## BT_3054 (Succinate dehydrogenase flavoprotein subunit), Bacteroides thetaiotaomicron

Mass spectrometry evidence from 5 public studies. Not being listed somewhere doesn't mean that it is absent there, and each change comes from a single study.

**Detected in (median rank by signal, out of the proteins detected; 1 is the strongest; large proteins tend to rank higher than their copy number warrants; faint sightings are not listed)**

  cultured cells | #70 of 1900 (4 studies, 48 to 94)
  cultured cells (Bacteroides thetaiotaomicron with Agathobacter rectalis) | #97 of 2000 (1 study)

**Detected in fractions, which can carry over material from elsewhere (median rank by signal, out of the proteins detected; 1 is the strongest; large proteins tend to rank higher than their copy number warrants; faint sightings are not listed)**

  cultured cells, membranes | #2 of 3200 (1 study)

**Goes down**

  egg-white protein vs glucose as sole carbon source — Bacteroides thetaiotaomicron VPI-5482 cultures in minimal medium — 2.1× (n=3)
  mucin vs glucose as sole carbon source — Bacteroides thetaiotaomicron VPI-5482 cultures in minimal medium — 2.1× (n=3)
  soy protein vs glucose as sole carbon source — Bacteroides thetaiotaomicron VPI-5482 cultures in minimal medium — 2× (n=3)
  co-culture with Agathobacter rectalis vs mono-culture — Bacteroides thetaiotaomicron grown anaerobically in mGAM medium — 1.6× (n=4)